Title: Danio rerio slmapb Sarcolemma associated protein b isoform X1 [A0A8M2B8Z6]

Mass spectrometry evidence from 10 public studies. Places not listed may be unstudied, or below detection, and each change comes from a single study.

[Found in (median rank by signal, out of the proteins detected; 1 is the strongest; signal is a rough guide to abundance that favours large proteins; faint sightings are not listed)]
• medulla oblongata: no. 250 of 580 (1 study)
• tectum and habenula: no. 280 of 720 (1 study)
• eye: no. 660 of 2700 (1 study)
• sperm: no. 910 of 4700 (1 study)
• atrium: no. 1200 of 5300 (1 study)
• telencephalon: no. 440 of 700 (1 study)
• ventricle: no. 1300 of 5000 (1 study)
• larva: no. 1400 of 3700 (2 studies, 780 to 2000)
• heart: no. 800 of 1200 (1 study)
• embryo: no. 2600 of 7700 (1 study)
• larval trunk: no. 2400 of 5700 (1 study)

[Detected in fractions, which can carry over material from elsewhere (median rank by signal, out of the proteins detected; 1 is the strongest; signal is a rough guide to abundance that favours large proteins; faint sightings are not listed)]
• retina photoreceptors, outer segments: no. 170 of 1000 (1 study)

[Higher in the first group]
• day 28 (late stationary phase) vs day 4 (early exponential phase) [zebrafish PAC2 embryonic cell line cultured cells]: 3× (n=3)